# LOC110258310 (C1q domain-containing protein), Sus scrofa

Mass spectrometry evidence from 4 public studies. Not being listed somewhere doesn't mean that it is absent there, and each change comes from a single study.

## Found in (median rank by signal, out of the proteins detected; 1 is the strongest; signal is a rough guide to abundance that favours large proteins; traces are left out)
- blood serum; #41 of 320 (1 study)
- cerebrospinal fluid; #350 of 740 (1 study)
- lung; #910 of 4600 (1 study)

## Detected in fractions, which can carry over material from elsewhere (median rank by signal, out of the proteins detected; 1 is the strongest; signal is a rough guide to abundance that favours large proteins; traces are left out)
- blood plasma, depleted of abundant proteins; #150 of 1100 (1 study)